== Aedes aegypti 5574404 (14-3-3 protein epsilon) ==

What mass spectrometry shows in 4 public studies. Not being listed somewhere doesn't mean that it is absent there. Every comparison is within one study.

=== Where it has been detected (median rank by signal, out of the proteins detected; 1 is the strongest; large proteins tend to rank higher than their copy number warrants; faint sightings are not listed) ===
  embryo (Aedes aegypti with Wolbachia pipientis) [rank 40 of 1000 (1 study)]
  testis (Aedes aegypti with Wolbachia pipientis) [rank 69 of 2400 (1 study)]
  Aag-2 cells [rank 56 of 1400 (1 study)]
  Aag-2 cells (Aedes aegypti with Chikungunya virus) [rank 66 of 1300 (1 study)]
  midgut [rank 110 of 2900 (1 study)]

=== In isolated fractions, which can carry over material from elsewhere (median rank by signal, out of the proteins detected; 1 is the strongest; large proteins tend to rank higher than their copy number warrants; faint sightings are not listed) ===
  ovarian follicle, eggshell [rank 34 of 220 (1 study)]